Drosophila melanogaster 60S ribosomal protein L35a (RpL35A)

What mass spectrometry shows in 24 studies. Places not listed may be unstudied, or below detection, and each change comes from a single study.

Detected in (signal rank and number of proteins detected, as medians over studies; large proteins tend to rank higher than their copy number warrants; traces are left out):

- prepupa [rank 90 of 6900 (1 study)]
- testis [rank 130 of 5700 (1 study)]
- S2 cells [rank 160 of 1400 (1 study)]
- S2 cells (Drosophila melanogaster with Cricket paralysis virus) [rank 140 of 750 (2 studies, 100 to 180)]
- S2R+ cells [rank 430 of 4200 (1 study)]
- male accessory gland [rank 290 of 1500 (1 study)]
- larva [rank 550 of 5100 (2 studies, 66 to 1000)]
- head [rank 570 of 5300 (3 studies, 340 to 900)]
- flight muscle [rank 410 of 2200 (1 study)]
- whole body [rank 720 of 3100 (3 studies, 330 to 1200)]
- female reproductive tract [rank 550 of 1700 (1 study)]
- midgut [rank 660 of 2400 (1 study)]
- embryo [rank 640 of 1600 (1 study)]

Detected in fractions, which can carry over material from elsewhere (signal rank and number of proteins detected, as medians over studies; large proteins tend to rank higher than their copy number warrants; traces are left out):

- L2-4 cells, final pellet [rank 60 of 3300 (1 study)]
- L2-4 cells, membranes [rank 68 of 3900 (1 study)]
- L2-4 cells, cytoplasm [rank 71 of 3300 (1 study)]
- embryo, nucleus [rank 89 of 3600 (1 study)]
- L2-4 cells, soluble nuclear extract [rank 94 of 3800 (1 study)]
- S2 cells, lipid droplets [rank 130 of 4100 (1 study)]
- L2-4 cells, chromatin [rank 140 of 3400 (1 study)]
- embryo, nuclear matrix [rank 160 of 1300 (1 study)]
- Kc167 cells, nucleus [rank 270 of 3600 (1 study)]

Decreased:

- POLγ exonuclease-deficient mtDNA mutator vs tamas wild-type control [fat body of third instar Drosophila melanogaster larvae]: 1.6-fold (n=4)

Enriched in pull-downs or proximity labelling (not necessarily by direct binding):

- GFP-Aub pull-down in oskar mutant embryos vs GFP alone [anti-GFP pull-downs from 0-2 h Drosophila melanogaster embryos expressing cytoplasmic GFP]: 3.3-fold (n=4)
- NTAP-Ph pull-down vs mock pull-down [anti-protein A pull-downs from cryo-milled Drosophila melanogaster embryos]: 3.5-fold (n=3)
- Golgi Mgat2-TurboID vs cytosolic V5-TurboID labeling [NeutrAvidin pull-downs of biotinylated proteins from fat body of Drosophila melanogaster larvae 0 h after wing imaginal disc ablation]: 3.5-fold (n=3)
- ER BirA*G3-ER vs cytosolic V5-TurboID labeling [NeutrAvidin pull-downs of biotinylated proteins from fat body of Drosophila melanogaster larvae 0 h after wing imaginal disc ablation]: 3.2-fold (n=3)
- SmD3::HA pull-down vs no-tag control [anti-HA pull-downs from wing imaginal discs of third-instar Drosophila melanogaster larvae]: 10-fold (n=4)